Title: PF3D7_0934800, cAMP-dependent protein kinase catalytic subunit in Plasmodium falciparum

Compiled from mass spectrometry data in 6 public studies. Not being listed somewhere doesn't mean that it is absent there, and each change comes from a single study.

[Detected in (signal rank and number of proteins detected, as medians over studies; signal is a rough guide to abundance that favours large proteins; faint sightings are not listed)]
  stage V gametocytes: #360 of 2300 (1 study)
  cultured cells (Plasmodium falciparum with Homo sapiens): #530 of 2500 (1 study)
  cultured cells: #850 of 3800 (2 studies, 740 to 950)
  gametocytes: #980 of 4300 (1 study)
  asexual blood stage (Plasmodium falciparum with Homo sapiens): #1500 of 5900 (1 study)

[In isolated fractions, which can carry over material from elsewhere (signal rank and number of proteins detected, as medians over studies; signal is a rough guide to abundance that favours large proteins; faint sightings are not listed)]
  gametocytes, 25-35% sucrose fraction: #450 of 1600 (1 study)

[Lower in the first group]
  Plasmodium falciparum IGP2 gametocytes in cultured human red blood cells | DPL deletion vs wild type, day 12 | 1.6x (n=4)